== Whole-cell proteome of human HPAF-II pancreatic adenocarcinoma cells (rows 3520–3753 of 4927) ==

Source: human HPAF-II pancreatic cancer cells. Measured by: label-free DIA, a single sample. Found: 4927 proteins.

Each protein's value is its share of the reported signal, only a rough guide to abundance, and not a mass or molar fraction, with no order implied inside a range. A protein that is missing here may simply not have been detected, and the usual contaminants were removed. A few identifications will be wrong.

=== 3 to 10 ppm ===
ABCB10 ATP-binding cassette sub-family B member 10, mitochondrial [Q9NRK6]
ABLIM3 Actin-binding LIM protein 3 [O94929]
ACTR1B Beta-centractin [P42025]
AGFG2 Arf-GAP domain and FG repeat-containing protein 2 [O95081]
AIFM2 Ferroptosis suppressor protein 1 [Q9BRQ8]
ALG8 Dolichyl pyrophosphate Glc1Man9GlcNAc2 alpha-1,3-glucosyltransferase [Q9BVK2]
ALKBH5 RNA demethylase ALKBH5 [Q6P6C2]
ANKMY2 Ankyrin repeat and MYND domain-containing protein 2 [Q8IV38]
ANXA13 Annexin A13 [P27216]
ARGLU1 Arginine and glutamate-rich protein 1 [Q9NWB6]
ARHGAP35 Rho GTPase-activating protein 35 [Q9NRY4]
ARHGEF7 Rho guanine nucleotide exchange factor 7 [Q14155]
ARMC1 Armadillo repeat-containing protein 1 [Q9NVT9]
ARMC8 Armadillo repeat-containing protein 8 [Q8IUR7]
ARSA Arylsulfatase A [P15289]
ASCC1 Activating signal cointegrator 1 complex subunit 1 [Q8N9N2]
ASCC2 Activating signal cointegrator 1 complex subunit 2 [Q9H1I8]
ATG3 Ubiquitin-like-conjugating enzyme ATG3 [Q9NT62]
ATL2 Atlastin-2 [Q8NHH9]
ATP11A Phospholipid-transporting ATPase IH [P98196]
ATR Serine/threonine-protein kinase ATR [Q13535]
B3GALT5 Beta-1,3-galactosyltransferase 5 [Q9Y2C3]
BICD2 Protein bicaudal D homolog 2 [Q8TD16]
BLMH Bleomycin hydrolase [Q13867]
BPGM Bisphosphoglycerate mutase [P07738]
BPHL Serine hydrolase BPHL [Q86WA6]
BRD2 Bromodomain-containing protein 2 [P25440]
BTAF1 TATA-binding protein-associated factor 172 [O14981]
CA13 Carbonic anhydrase 13 [Q8N1Q1]
CARNMT1 Carnosine N-methyltransferase [Q8N4J0]
CASC3 Protein CASC3 [O15234]
CCDC12 Coiled-coil domain-containing protein 12 [Q8WUD4]
CCDC88A Girdin [Q3V6T2]
CD109 CD109 antigen [Q6YHK3]
CGGBP1 CGG triplet repeat-binding protein 1 [Q9UFW8]
CHAMP1 Chromosome alignment-maintaining phosphoprotein 1 [Q96JM3]
CHD1L Chromodomain-helicase-DNA-binding protein 1-like [Q86WJ1]
CLASP2 CLIP-associating protein 2 [O75122]
CNOT7 CCR4-NOT transcription complex subunit 7 [Q9UIV1]
COMMD3 COMM domain-containing protein 3 [Q9UBI1]
COMTD1 Catechol O-methyltransferase domain-containing protein 1 [Q86VU5]
COPS7B COP9 signalosome complex subunit 7b [Q9H9Q2]
COQ6 Ubiquinone biosynthesis monooxygenase COQ6, mitochondrial [Q9Y2Z9]
COQ8A Atypical kinase COQ8A, mitochondrial [Q8NI60]
COX14 Cytochrome c oxidase assembly protein COX14 [Q96I36]
CRYL1 Lambda-crystallin homolog [Q9Y2S2]
CSNK1D Casein kinase I isoform delta [P48730]
CSNK1G3 Casein kinase I isoform gamma-3 [Q9Y6M4]
CTTNBP2NL CTTNBP2 N-terminal-like protein [Q9P2B4]
CYP20A1 Cytochrome P450 20A1 [Q6UW02]
DCTN3 Dynactin subunit 3 [O75935]
DDC Aromatic-L-amino-acid decarboxylase [P20711]
DENND4C DENN domain-containing protein 4C [Q5VZ89]
DERPC Decreased expression in renal and prostate cancer protein [P0CG12]
DHPS Deoxyhypusine synthase [P49366]
DHX57 Putative ATP-dependent RNA helicase DHX57 [Q6P158]
DLGAP5 Disks large-associated protein 5 [Q15398]
DNASE2 Deoxyribonuclease-2-alpha [O00115]
DPP7 Dipeptidyl peptidase 2 [Q9UHL4]
DUSP3 Dual specificity protein phosphatase 3 [P51452]
ECHDC1 Ethylmalonyl-CoA decarboxylase [Q9NTX5]
EEFSEC Selenocysteine-specific elongation factor [P57772]
ERBB2 Receptor tyrosine-protein kinase erbB-2 [P04626]
ERCC2 General transcription and DNA repair factor IIH helicase subunit XPD [P18074]
ETV6 Transcription factor ETV6 [P41212]
FAM20B Glycosaminoglycan xylosylkinase [O75063]
FAM210A Protein FAM210A [Q96ND0]
FAR1 Fatty acyl-CoA reductase 1 [Q8WVX9]
FASTKD5 FAST kinase domain-containing protein 5, mitochondrial [Q7L8L6]
FBP2 Fructose-1,6-bisphosphatase isozyme 2 [O00757]
FDX1 Adrenodoxin, mitochondrial [P10109]
FGFR1OP2 FGFR1 oncogene partner 2 [Q9NVK5]
FHL3 Four and a half LIM domains protein 3 [Q13643]
FHOD1 FH1/FH2 domain-containing protein 1 [Q9Y613]
FLAD1 FAD synthase [Q8NFF5]
FOXRED1 FAD-dependent oxidoreductase domain-containing protein 1 [Q96CU9]
GABPA GA-binding protein alpha chain [Q06546]
GALK2 N-acetylgalactosamine kinase [Q01415]
GCHFR GTP cyclohydrolase 1 feedback regulatory protein [P30047]
GINS1 DNA replication complex GINS protein PSF1 [Q14691]
GIT1 ARF GTPase-activating protein GIT1 [Q9Y2X7]
GLTP Glycolipid transfer protein [Q9NZD2]
GNB1L Guanine nucleotide-binding protein subunit beta-like protein 1 [Q9BYB4]
GPR107 Protein GPR107 [Q5VW38]
GPR89B Golgi pH regulator B [P0CG08]
GRK2 Beta-adrenergic receptor kinase 1 [P25098]
GSTZ1 Maleylacetoacetate isomerase [O43708]
GTF2A1 Transcription initiation factor IIA subunit 1 [P52655]
GUSB Beta-glucuronidase [P08236]
H6PD GDH/6PGL endoplasmic bifunctional protein [O95479]
HSPA4L Heat shock 70 kDa protein 4L [O95757]
ICMT Protein-S-isoprenylcysteine O-methyltransferase [O60725]
IFIT5 Interferon-induced protein with tetratricopeptide repeats 5 [Q13325]
INTS3 Integrator complex subunit 3 [Q68E01]
IRGQ Immunity-related GTPase family Q protein [Q8WZA9]
ISG20 Interferon-stimulated gene 20 kDa protein [Q96AZ6]
ISY1 Pre-mRNA-splicing factor ISY1 homolog [Q9ULR0]
ITPK1 Inositol-tetrakisphosphate 1-kinase [Q13572]
KATNAL1 Katanin p60 ATPase-containing subunit A-like 1 [Q9BW62]
KIAA1217 Sickle tail protein homolog [Q5T5P2]
KIF21A Kinesin-like protein KIF21A [Q7Z4S6]
KRI1 Protein KRI1 homolog [Q8N9T8]
LGALS8 Galectin-8 [O00214]
LIG3 DNA ligase 3 [P49916]
LRSAM1 E3 ubiquitin-protein ligase LRSAM1 [Q6UWE0]
MAP4K4 Mitogen-activated protein kinase kinase kinase kinase 4 [O95819]
MAPK13 Mitogen-activated protein kinase 13 [O15264]
MBD2 Methyl-CpG-binding domain protein 2 [Q9UBB5]
MED1 Mediator of RNA polymerase II transcription subunit 1 [Q15648]
MED20 Mediator of RNA polymerase II transcription subunit 20 [Q9H944]
MIA2 Melanoma inhibitory activity protein 2 [Q96PC5]
MINPP1 Multiple inositol polyphosphate phosphatase 1 [Q9UNW1]
MORF4L2 Mortality factor 4-like protein 2 [Q15014]
MRPL27 Large ribosomal subunit protein bL27m [Q9P0M9]
MRPL40 Large ribosomal subunit protein mL40 [Q9NQ50]
MRPL43 Large ribosomal subunit protein mL43 [Q8N983]
MRPS30 Large ribosomal subunit protein mL65 [Q9NP92]
MRPS33 Small ribosomal subunit protein mS33 [Q9Y291]
MSH3 DNA mismatch repair protein Msh3 [P20585]
MTFP1 Mitochondrial fission process protein 1 [Q9UDX5]
NACC1 Nucleus accumbens-associated protein 1 [Q96RE7]
NADSYN1 Glutamine-dependent NAD(+) synthetase [Q6IA69]
NCOR1 Nuclear receptor corepressor 1 [O75376]
NDUFAF4 NADH dehydrogenase [ubiquinone] 1 alpha subcomplex assembly factor 4 [Q9P032]
NDUFB4 NADH dehydrogenase [ubiquinone] 1 beta subcomplex subunit 4 [O95168]
NFXL1 NF-X1-type zinc finger protein NFXL1 [Q6ZNB6]
NIPBL Nipped-B-like protein [Q6KC79]
NME4 Nucleoside diphosphate kinase, mitochondrial [O00746]
NTMT1 N-terminal Xaa-Pro-Lys N-methyltransferase 1 [Q9BV86]
OAS2 2'-5'-oligoadenylate synthase 2 [P29728]
ORMDL3 ORM1-like protein 3 [Q8N138]
OTUD4 OTU domain-containing protein 4 [Q01804]
OXSM 3-oxoacyl-[acyl-carrier-protein] synthase, mitochondrial [Q9NWU1]
PALS2 Protein PALS2 [Q9NZW5]
PARP14 Protein mono-ADP-ribosyltransferase PARP14 [Q460N5]
PDE6D Retinal rod rhodopsin-sensitive cGMP 3',5'-cyclic phosphodiesterase subunit delta [O43924]
PDZD11 PDZ domain-containing protein 11 [Q5EBL8]
PEX19 Peroxisomal biogenesis factor 19 [P40855]
PGK2 Phosphoglycerate kinase 2 [P07205]
PHF14 PHD finger protein 14 [O94880]
PIH1D1 PIH1 domain-containing protein 1 [Q9NWS0]
PIK3R4 Phosphoinositide 3-kinase regulatory subunit 4 [Q99570]
PIR Pirin [O00625]
PLD3 5'-3' exonuclease PLD3 [Q8IV08]
POGZ Pogo transposable element with ZNF domain [Q7Z3K3]
POLD3 DNA polymerase delta subunit 3 [Q15054]
POLR1F DNA-directed RNA polymerase I subunit RPA43 [Q3B726]
POLR2G DNA-directed RNA polymerase II subunit RPB7 [P62487]
PPHLN1 Periphilin-1 [Q8NEY8]
PPM1F Protein phosphatase 1F [P49593]
PPP3CC Serine/threonine-protein phosphatase 2B catalytic subunit gamma isoform [P48454]
PRKCA Protein kinase C alpha type [P17252]
PSEN1 Presenilin-1 [P49768]
PSMG3 Proteasome assembly chaperone 3 [Q9BT73]
PTPMT1 Phosphatidylglycerophosphatase and protein-tyrosine phosphatase 1 [Q8WUK0]
PYGL Glycogen phosphorylase, liver form [P06737]
QPRT Nicotinate-nucleotide pyrophosphorylase [carboxylating] [Q15274]
QSOX2 Sulfhydryl oxidase 2 [Q6ZRP7]
RABEP2 Rab GTPase-binding effector protein 2 [Q9H5N1]
RABL3 Rab-like protein 3 [Q5HYI8]
RB1 Retinoblastoma-associated protein [P06400]
RBBP9 Serine hydrolase RBBP9 [O75884]
RBCK1 RanBP-type and C3HC4-type zinc finger-containing protein 1 [Q9BYM8]
RBFOX1 RNA binding protein fox-1 homolog 1 [Q9NWB1]
RBM42 RNA-binding protein 42 [Q9BTD8]
REPS1 RalBP1-associated Eps domain-containing protein 1 [Q96D71]
RIGI Antiviral innate immune response receptor RIG-I [O95786]
RIOX1 Ribosomal oxygenase 1 [Q9H6W3]
RNASEH2B Ribonuclease H2 subunit B [Q5TBB1]
RNASEH2C Ribonuclease H2 subunit C [Q8TDP1]
RNASET2 Ribonuclease T2 [O00584]
ROCK1 Rho-associated protein kinase 1 [Q13464]
RPP38 Ribonuclease P protein subunit p38 [P78345]
RPRD1A Regulation of nuclear pre-mRNA domain-containing protein 1A [Q96P16]
RRP8 Ribosomal RNA-processing protein 8 [O43159]
RWDD1 RWD domain-containing protein 1 [Q9H446]
SBF1 Myotubularin-related protein 5 [O95248]
SCAF11 Protein SCAF11 [Q99590]
SCARB1 Scavenger receptor class B member 1 [Q8WTV0]
SEMA4B Semaphorin-4B [Q9NPR2]
SERINC3 Serine incorporator 3 [Q13530]
SERPINE2 Glia-derived nexin [P07093]
SLC35E1 Solute carrier family 35 member E1 [Q96K37]
SLC4A1AP Kanadaptin [Q9BWU0]
SLC9A1 Sodium/hydrogen exchanger 1 [P19634]
SMAD4 Mothers against decapentaplegic homolog 4 [Q13485]
SMN1 Survival motor neuron protein [Q16637]
SP1 Transcription factor Sp1 [P08047]
SPC25 Kinetochore protein Spc25 [Q9HBM1]
SRPK2 SRSF protein kinase 2 [P78362]
STRBP Spermatid perinuclear RNA-binding protein [Q96SI9]
STRIP1 Striatin-interacting protein 1 [Q5VSL9]
STX16 Syntaxin-16 [O14662]
STX8 Syntaxin-8 [Q9UNK0]
SUGP2 SURP and G-patch domain-containing protein 2 [Q8IX01]
SURF1 Surfeit locus protein 1 [Q15526]
SUZ12 Polycomb protein SUZ12 [Q15022]
TACC3 Transforming acidic coiled-coil-containing protein 3 [Q9Y6A5]
TAOK1 Serine/threonine-protein kinase TAO1 [Q7L7X3]
TBC1D2 TBC1 domain family member 2A [Q9BYX2]
TBC1D5 TBC1 domain family member 5 [Q92609]
TCIRG1 V-type proton ATPase 116 kDa subunit a 3 [Q13488]
TDRD7 Tudor domain-containing protein 7 [Q8NHU6]
TLE3 Transducin-like enhancer protein 3 [Q04726]
TMC5 Transmembrane channel-like protein 5 [Q6UXY8]
TMEM165 Putative divalent cation/proton antiporter TMEM165 [Q9HC07]
TMEM230 Transmembrane protein 230 [Q96A57]
TMEM68 DGAT1/2-independent enzyme synthesizing storage lipids [Q96MH6]
TMUB1 Transmembrane and ubiquitin-like domain-containing protein 1 [Q9BVT8]
TNFRSF10B Tumor necrosis factor receptor superfamily member 10B [O14763]
TNPO2 Transportin-2 [O14787]
TRMT2A tRNA (uracil-5-)-methyltransferase homolog A [Q8IZ69]
TSPAN15 Tetraspanin-15 [O95858]
TXLNG Gamma-taxilin [Q9NUQ3]
UBASH3B Ubiquitin-associated and SH3 domain-containing protein B [Q8TF42]
UBE2H Ubiquitin-conjugating enzyme E2 H [P62256]
UBE4B Ubiquitin conjugation factor E4 B [O95155]
UCHL1 Ubiquitin carboxyl-terminal hydrolase isozyme L1 [P09936]
UCK2 Uridine-cytidine kinase 2 [Q9BZX2]
USP11 Ubiquitin carboxyl-terminal hydrolase 11 [P51784]
VMP1 Vacuole membrane protein 1 [Q96GC9]
VPS16 Vacuolar protein sorting-associated protein 16 homolog [Q9H269]
VPS18 Vacuolar protein sorting-associated protein 18 homolog [Q9P253]
VPS33A Vacuolar protein sorting-associated protein 33A [Q96AX1]
VPS36 Vacuolar protein-sorting-associated protein 36 [Q86VN1]
VTI1B Vesicle transport through interaction with t-SNAREs homolog 1B [Q9UEU0]
WDR13 WD repeat-containing protein 13 [Q9H1Z4]
WIPF2 WAS/WASL-interacting protein family member 2 [Q8TF74]
WIZ Protein Wiz [O95785]
YIPF3 Protein YIPF3 [Q9GZM5]
YTHDC1 YTH domain-containing protein 1 [Q96MU7]
ZC3H7A Zinc finger CCCH domain-containing protein 7A [Q8IWR0]
ZDHHC13 Palmitoyltransferase ZDHHC13 [Q8IUH4]
ZDHHC5 Palmitoyltransferase ZDHHC5 [Q9C0B5]